Title: infC (Translation initiation factor IF-3) in Escherichia coli

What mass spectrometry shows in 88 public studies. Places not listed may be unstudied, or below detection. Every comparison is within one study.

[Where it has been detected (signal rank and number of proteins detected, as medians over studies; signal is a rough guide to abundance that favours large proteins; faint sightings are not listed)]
cultured cells (Escherichia coli with Escherichia virus T7) [#98 of 2700 (1 study)]
cultured cells (Escherichia coli with Escherichia phage hildybeyeler) [#180 of 2400 (1 study)]
cultured cells (Escherichia coli with Piromyces finnis) [#190 of 1600 (1 study)]
biofilm [#240 of 2100 (2 studies, 210 to 260)]
cultured cells [#220 of 1600 (71 studies, middle half 160 to 250)]
adhered cells [#190 of 1000 (1 study)]
cultured cells (Escherichia coli with Eggerthella lenta) [#220 of 1300 (1 study)]
SNU-C5 cells (Homo sapiens with Escherichia coli) [#3800 of 9100 (1 study)]

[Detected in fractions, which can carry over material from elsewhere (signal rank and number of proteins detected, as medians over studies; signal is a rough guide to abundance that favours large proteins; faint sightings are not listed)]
cultured cells, 30S ribosomal particles [#21 of 1000 (1 study)]
cultured cells, 20S particles [#25 of 1100 (1 study)]
cultured cells, 40S particles [#35 of 1000 (1 study)]
cultured cells, soluble high molecular weight fraction [#67 of 1800 (1 study)]
cultured cells, extracellular vesicles [#55 of 750 (1 study)]
cultured cells, ribosomes [#54 of 660 (1 study)]
cultured cells, 50S ribosomal particles [#93 of 860 (1 study)]
cultured cells, insoluble fraction [#160 of 1900 (3 studies, 140 to 290)]
cultured cells, 50S ribosomal subunits [#95 of 560 (1 study)]
cultured cells, OOPS interphase [#130 of 1100 (1 study)]
cultured cells, soluble fraction [#190 of 2100 (1 study)]
cultured cells, membrane vesicles, gradient fraction 2 [#130 of 760 (1 study)]
colony biofilm, outer membrane and extracellular matrix [#120 of 610 (1 study)]
cultured cells, inclusion bodies [#190 of 1100 (1 study)]
cultured cells, protein aggregates [#300 of 2400 (1 study)]
cultured cells, Tris-soluble fraction [#180 of 830 (1 study)]
cultured cells, membrane vesicles, gradient fraction 11 [#320 of 1900 (1 study)]
cultured cells, membrane vesicles, gradient fraction 10 [#260 of 1100 (1 study)]
cultured cells, membrane vesicles [#380 of 1500 (1 study)]
cultured cells, membranes [#400 of 1600 (2 studies, 330 to 470)]
cultured cells, membrane vesicles, gradient fraction 8 [#480 of 2000 (1 study)]
culture medium (Escherichia phage lambda with Escherichia coli) [#420 of 1500 (1 study)]
cultured cells, membrane vesicles, gradient fraction 7 [#540 of 2000 (1 study)]
cultured cells, membrane vesicles, gradient fraction 6 [#580 of 2000 (1 study)]

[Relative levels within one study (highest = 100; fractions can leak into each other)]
fractions of cultured cells: membrane vesicles, gradient fraction 2 100, membrane vesicles, gradient fraction 11 64, membrane vesicles, gradient fraction 10 52, membranes 47, down to membrane vesicles, gradient fraction 4 31
fractions of cultured cells: Tris-soluble fraction 100, Tris/Triton X-100-soluble fraction 38, Tris/SDS-soluble fraction 37

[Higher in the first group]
editing-deficient IleRS vs wild-type IleRS, both with clpB deletion and valine added, in Escherichia coli K-12 cells: 1.7× (n=4)
valine added vs no addition, editing-deficient IleRS with clpB deletion, in Escherichia coli K-12 cells: 1.5× (n=4)
valine added vs no addition, editing-deficient IleRS, in Escherichia coli K-12 cells: 1.5× (n=4)
miaA deletion vs wild type, in extraintestinal pathogenic Escherichia coli strain UTI89 grown in LB to mid-log phase: 1.5× (n=3)
40S particles vs 50S particles, both in rneΔMTS strain, in 40S particles from sucrose gradients of Escherichia coli K-12 cells vs 50S ribosomal particles from sucrose gradients of Escherichia coli K-12 cells: 2.6× (n=4)
lyophilized vs flash-frozen cell pellets before bead-beating, in cultured Escherichia coli K-12 MG1655 cells grown in LB broth: 2.4× (n=5)
EPEC-0 infection (2 h) vs uninfected, in human SNU-C5 colorectal cancer cells: 12× (n=2)
EPEC-1 infection (2 h) vs uninfected, in human SNU-C5 colorectal cancer cells: 62× (n=2)
EPEC-2 infection (2 h) vs uninfected, in human SNU-C5 colorectal cancer cells: 49× (n=2)
EPEC-1 TirAA infection (2 h) vs uninfected, in human SNU-C5 colorectal cancer cells: 76× (n=2)

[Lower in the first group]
L31 deletion vs wild type, in Escherichia coli K-12 MG1655 cells: 1.9× (n=3)
90 min outgrowth vs stationary phase (0 min), in Escherichia coli K-12 cells growing in LB: 1.7× (n=2)
rpoB H526Y mutant vs wild type, in Escherichia coli MG1655 cultures grown to mid-log phase: 1.5× (n=3)
20S particles vs 30S particles, both in rneΔMTS strain, in 20S particles from sucrose gradients of Escherichia coli K-12 cells vs 30S ribosomal particles from sucrose gradients of Escherichia coli K-12 cells: 6.4× (n=3)
RNase digestion vs no RNase, in OOPS interphase (protein-RNA adducts) from UV-cross-linked Escherichia coli cells: 1.8× (n=4)
stationary phase (22 h) vs exponential phase (3 h), in Escherichia coli BLR(DE3) cells grown in Luria Bertani broth: 2.1× (n=5)

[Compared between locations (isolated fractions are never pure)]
Tris/Triton X-100-soluble fraction vs Tris-soluble fraction, in Escherichia coli K-12 MG1655 cells grown in LB to early stationary phase: 1.7× lower (n=3)
Tris/SDS-soluble fraction vs Tris-soluble fraction, in Escherichia coli K-12 MG1655 cells grown in LB to early stationary phase: 2.7× lower (n=3)
outer membrane vesicles vs parent whole bacteria, in Escherichia coli cultured cells: 52× higher (n=3)